**Proteome of cultured Ferrimicrobium acidiphilum cells [1-211 of 1482]**

Ferrimicrobium acidiphilum is an acidophilic actinobacterium that gains energy by oxidizing dissolved ferrous iron with oxygen at about pH 1.5. Because the iron is oxidized outside the cell, the electron-transfer proteins of its envelope and respiratory chain are of particular interest. Its genome encodes two a-type heme-copper terminal oxidases. Whole cells were lysed in detergent and their total protein was digested and fractionated before analysis.

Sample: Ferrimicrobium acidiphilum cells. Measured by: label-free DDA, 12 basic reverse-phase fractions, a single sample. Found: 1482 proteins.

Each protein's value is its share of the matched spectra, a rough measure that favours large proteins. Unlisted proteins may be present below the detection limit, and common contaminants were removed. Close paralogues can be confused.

Periplasmic oligopeptide-binding protein (oppA): 11%
Phage tail sheath protein (FEAC_28460): 4.6%
Putative ABC transporter-binding protein (FEAC_27220): 2.4%
Uncharacterized protein (FEAC_09450): 1.5%
Bacterial extracellular solute-binding protein (FEAC_02050): 1.4%
D-alanyl-D-alanine carboxypeptidase (FEAC_08450): 1.3%
Leucine-specific-binding protein (livK): 1.2%
Uncharacterized protein (FEAC_24950): 1.1%
Bacterial extracellular solute-binding protein (FEAC_09250): 1.1%
Heme-binding protein A (hbpA): 0.96%
Cytochrome c oxidase subunit 1 (ctaD2): 0.89%
Elongation factor Tu (tuf): 0.85%
T4-like virus tail tube protein gp19 (FEAC_09130): 0.81%
Chaperonin GroEL (groL2): 0.71%
Single-stranded DNA-binding protein (ssb): 0.71%
Thioredoxin (trxA2): 0.7%
cytochrome-c oxidase (ctaC2): 0.61%
Chaperonin GroEL (groEL2): 0.61%
L-lysine--8-amino-7-oxononanoate transaminase (bioK1): 0.58%
DNA-directed RNA polymerase subunit beta' (rpoC): 0.55%
Lipoprotein (FEAC_17750): 0.53%
Citrate synthase (aarA): 0.49%
Polyribonucleotide nucleotidyltransferase (pnp): 0.47%
Peptidyl-prolyl cis-trans isomerase (cypB): 0.47%
ATP synthase subunit beta (atpD1): 0.45%
Transcription termination/antitermination protein NusA (nusA): 0.44%
Uncharacterized protein (FEAC_00890): 0.41%
DUF929 domain-containing protein (FEAC_12650): 0.41%
30S ribosomal protein S1 (rpsA): 0.4%
NAD-specific glutamate dehydrogenase (gdhB): 0.39%
Putative transcriptional regulator YvhJ (yvhJ): 0.39%
Foldase protein PrsA (prsA): 0.38%
6,7-dimethyl-8-ribityllumazine synthase (ribH): 0.38%
DNA-directed RNA polymerase subunit beta (rpoB): 0.35%
Penicillin-binding protein PbpB (pbpB1): 0.35%
Aspartate-proton symporter (yveA2): 0.35%
cysteine-S-conjugate beta-lyase (patB): 0.32%
Chaperone protein DnaK (dnaK): 0.32%
Uncharacterized protein (FEAC_18960): 0.31%
Chaperone protein ClpB (clpB): 0.31%
Integration host factor-like helix-two turn-helix domain-containing protein (FEAC_19520): 0.31%
non-specific serine/threonine protein kinase (pknB1): 0.3%
Aminopeptidase (pepN): 0.3%
Lipoprotein (FEAC_11280): 0.3%
Isocitrate dehydrogenase (icd2): 0.29%
DNA-directed RNA polymerase subunit alpha (rpoA): 0.29%
Carbon monoxide dehydrogenase large chain (cutL1): 0.29%
DUF4232 domain-containing protein (FEAC_03240): 0.28%
Succinate--CoA ligase (sucC): 0.28%
Cytochrome c oxidase subunit 2 (ctaC1): 0.28%
Oligopeptide-binding protein AppA (appA1): 0.27%
Putative lipoprotein YerB (yerB): 0.27%
Trigger factor (tig): 0.26%
Pyruvate dehydrogenase E1 component (aceE): 0.25%
Molybdopterin synthase catalytic subunit 1 (moaE1): 0.25%
Translation initiation factor IF-2 (infB): 0.25%
Small ribosomal subunit protein uS3 (rpsC): 0.25%
Carbon monoxide dehydrogenase medium chain (cutM1): 0.25%
Cysteine synthase (cysK1): 0.25%
Multiple sugar-binding protein (msmE): 0.24%
Aspartyl/asparaginyl beta-hydroxylase (FEAC_21390): 0.24%
Threonine--tRNA ligase (thrZ): 0.24%
ATP synthase subunit c (atpE): 0.24%
UPF0145 protein FEAC_18460 (FEAC_18460): 0.23%
Leucine-binding protein domain-containing protein (FEAC_21700): 0.23%
Bacterial membrane protein YfhO (FEAC_03120): 0.23%
Lipoprotein LprG (FEAC_11590): 0.23%
Acetate--CoA ligase (acsA2): 0.23%
Cell shape-determining protein MreC (mreC): 0.23%
DUF7507 domain-containing protein (FEAC_09300): 0.23%
Lipoprotein with Yx(FWY)xxD motif (FEAC_16380): 0.23%
Putative dihydroneopterin aldolase (folB): 0.23%
Protein translocase subunit SecA (secA): 0.23%
NMT1/THI5 like protein (FEAC_16880): 0.22%
Oligopeptide-binding protein AppA (appA2): 0.22%
Protein translocase subunit SecY (secY): 0.21%
Lipoprotein LpqB (FEAC_19450): 0.21%
NADH-quinone oxidoreductase subunit M (nuoM): 0.21%
Ribonuclease G (rng): 0.21%
Putative oxidoreductase (FEAC_05060): 0.21%
ATP-binding protein (FEAC_18530): 0.21%
SPBc2 prophage-derived glycosyltransferase SunS (sunS1): 0.21%
50S ribosomal protein L25 (rplY): 0.21%
RNA-binding protein KhpB (khpB): 0.2%
Small ribosomal subunit protein uS2 (rpsB): 0.2%
Probable cytosol aminopeptidase (pepA): 0.2%
Penicillin-binding protein A (pbpA): 0.2%
N,N-dimethylformamidase beta subunit-like C-terminal domain-containing protein (FEAC_25180): 0.2%
Periplasmic binding protein domain-containing protein (FEAC_28220): 0.2%
Glycine--tRNA ligase (glyQS): 0.2%
Malyl-CoA lyase (mcl1): 0.2%
Alanine dehydrogenase 1 (ald): 0.2%
Uncharacterized protein (FEAC_03250): 0.2%
Glutathione-independent formaldehyde dehydrogenase (fdhA): 0.19%
ATP synthase subunit alpha (atpA): 0.19%
Pyruvate, phosphate dikinase (ppdK): 0.18%
Elongation factor Ts (tsf): 0.18%
Co-chaperonin GroES (groS1): 0.18%
Uncharacterized protein (FEAC_18280): 0.18%
Glucose-6-phosphate 1-dehydrogenase (zwf1): 0.18%
Small ribosomal subunit protein uS4 (rpsD): 0.18%
L-lysine--8-amino-7-oxononanoate transaminase (bioK2): 0.18%
Neutral endopeptidase (pepO): 0.17%
Isoleucine--tRNA ligase (ileS): 0.17%
Putative short-chain type dehydrogenase/reductase (FEAC_14920): 0.17%
Uncharacterized protein (FEAC_30370): 0.17%
Succinate--CoA ligase (sucD): 0.17%
Ycf48-like protein (hcf1361): 0.17%
FtsX-like permease family protein (FEAC_14960): 0.17%
Catalase-peroxidase (katG): 0.17%
Leucine-binding protein domain-containing protein (FEAC_09740): 0.17%
Elongation factor G (fusA2): 0.16%
Ycf48-like protein (FEAC_23920): 0.16%
L-glyceraldehyde 3-phosphate reductase (gpr1): 0.16%
Large ribosomal subunit protein uL10 (rplJ): 0.16%
Ribosome hibernation promoting factor (hpf): 0.16%
Heavy metal-binding domain-containing protein (FEAC_28580): 0.16%
Uncharacterized protein (FEAC_24890): 0.16%
Large ribosomal subunit protein uL13 (rplM): 0.16%
Thioredoxin (trxA1): 0.16%
Protein translocase subunit SecD (secD): 0.16%
D-3-phosphoglycerate dehydrogenase (serA): 0.16%
ATP-dependent Clp protease ATP-binding subunit ClpC1 (clpC1): 0.16%
Serine--tRNA ligase (serS): 0.15%
DUF1634 domain-containing protein (FEAC_19260): 0.15%
Histidine--tRNA ligase (hisS): 0.15%
Aspartyl/glutamyl-tRNA(Asn/Gln) amidotransferase subunit B (gatB): 0.15%
Succinate-semialdehyde dehydrogenase (gabD2): 0.15%
Putative peptidase (FEAC_01050): 0.15%
Large ribosomal subunit protein uL5 (rplE): 0.15%
DNA topoisomerase (ATP-hydrolyzing) (gyrA): 0.15%
Cell shape-determining protein MreB (mreB1): 0.15%
Large ribosomal subunit protein uL1 (rplA): 0.15%
Succinate dehydrogenase flavoprotein subunit (sdhA): 0.14%
Superoxide dismutase (sodN): 0.14%
Ketol-acid reductoisomerase (NADP(+)) (ilvC): 0.14%
maltose alpha-D-glucosyltransferase (treS): 0.14%
Pseudomonalisin (pcp4): 0.14%
Nucleoside diphosphate kinase (ndk): 0.14%
AAA ATPase forming ring-shaped complexes (mpa): 0.14%
Serine hydroxymethyltransferase (glyA): 0.14%
Leucine-binding protein domain-containing protein (FEAC_01550): 0.14%
3-hydroxybutyryl-CoA dehydrogenase (fadB21): 0.13%
3-oxoacyl-[acyl-carrier-protein] reductase FabG (fabG1): 0.13%
NADH-quinone oxidoreductase subunit D (nqo4): 0.13%
ATP-dependent zinc metalloprotease FtsH (ftsH1): 0.13%
Glutathione import ATP-binding protein GsiA (gsiA2): 0.13%
2,3,4,5-tetrahydropyridine-2,6-dicarboxylate N-succinyltransferase (dapD): 0.13%
Uncharacterized protein (FEAC_02510): 0.13%
Type I restriction enzyme EcoKI subunit R (FEAC_19760): 0.13%
Prolyl tripeptidyl peptidase (ptpA2): 0.13%
Carbon monoxide dehydrogenase subunit G (CoxG) (FEAC_06330): 0.13%
General stress protein 69 (yhdN3): 0.13%
biotin carboxylase (accA1): 0.13%
Gamma-aminobutyraldehyde dehydrogenase (prr): 0.13%
3-isopropylmalate dehydrogenase (leuB): 0.13%
Proline--tRNA ligase (proS): 0.13%
Uncharacterized protein (FEAC_07730): 0.12%
Alanine--tRNA ligase (alaS): 0.12%
Large ribosomal subunit protein uL22 (rplV): 0.12%
Carbon monoxide dehydrogenase large chain (cutL4): 0.12%
ATP synthase subunit delta (atpD2): 0.12%
DNA polymerase III subunit beta (dnaN): 0.12%
NADH-quinone oxidoreductase subunit J (nuoJ): 0.12%
aconitate hydratase (acoA3): 0.12%
Phosphoenolpyruvate carboxykinase (pckG): 0.12%
Membrane transport protein mmpL8 (mmpL8): 0.12%
SCP domain-containing protein (FEAC_26540): 0.11%
Adenosylhomocysteinase (ahcY): 0.11%
3-oxoacyl-[acyl-carrier-protein] synthase 2 (fabF2): 0.11%
Cell wall synthesis protein Wag31 (FEAC_18950): 0.11%
Ribonuclease D (rnd): 0.11%
Dihydrolipoyl dehydrogenase (lpdG): 0.11%
Baseplate J-like protein (FEAC_09190): 0.11%
L-2,4-diaminobutyrate decarboxylase (ddc): 0.11%
NADH-quinone oxidoreductase (nqo3): 0.11%
ATP synthase subunit b (atpF): 0.11%
Endolytic murein transglycosylase (mltG): 0.11%
UvrABC system protein A (uvrA): 0.11%
DNA topoisomerase (ATP-hydrolyzing) (gyrBR): 0.11%
Ribonuclease PH (rph): 0.11%
Cyclic pyranopterin monophosphate synthase (moaC): 0.1%
Menaquinol-cytochrome c reductase cytochrome c subunit (qcrC): 0.1%
Large ribosomal subunit protein bL19 (rplS): 0.1%
Glycosyltransferase RgtA/B/C/D-like domain-containing protein (FEAC_29130): 0.1%
Dihydrolipoyl dehydrogenase (pdhD1): 0.1%
(S)-3-amino-2-methylpropionate transaminase (davT1): 0.1%
Acetyl-coenzyme A synthetase (acsA3): 0.1%
1,4-dihydroxy-2-naphthoyl-CoA synthase (menB1): 0.1%
Transcriptional regulator YqjI (yqjI): 0.1%
Protein-export membrane protein SecF (secF): 0.1%
Small ribosomal subunit protein bS6 (rpsF): 0.1%
DoxX (FEAC_11820): 0.1%
ATP synthase gamma chain (atpG): 0.1%
Uncharacterized protein (FEAC_28420): 0.1%
Long-chain-fatty-acid--CoA ligase (FEAC_23600): 0.1%
Bacterial extracellular solute-binding protein (FEAC_15970): 0.1%
DUF8094 domain-containing protein (FEAC_28360): 0.1%
Enolase (eno): 0.1%
Rubrerythrin-1 (rbr1): 0.099%
Ribonuclease J 1 (rnjA): 0.098%
Branched-chain-amino-acid aminotransferase (ilvE2): 0.098%
Carbon monoxide dehydrogenase large chain (cutL2): 0.098%
Large ribosomal subunit protein uL6 (rplF): 0.098%
Ureidoglycolate lyase (FEAC_00460): 0.098%
2-oxoisovalerate dehydrogenase subunit alpha (bkdA): 0.096%
Glutathione transport system permease protein GsiC (gsiC1): 0.096%
Beta-ketoadipyl-CoA thiolase (pcaF2): 0.096%
Acyl-CoA dehydrogenase (mmgC3): 0.096%
Protein YceI (yceI): 0.096%
RNA polymerase sigma factor SigA (sigA): 0.095%

The most abundant proteins include several extracellular solute-binding proteins of ABC transporters, such as the oligopeptide-binding OppA, the leucine-binding LivK and the heme-binding HbpA, which in Gram-positive bacteria are typically lipoproteins anchored on the outer face of the membrane. Subunits 1 and 2 of one cytochrome c oxidase (CtaD2, CtaC2) rank close to elongation factor Tu and GroEL, in line with the heavy reliance of this organism on aerobic respiration. Phage tail sheath and tail tube proteins also rank high, suggesting an expressed prophage.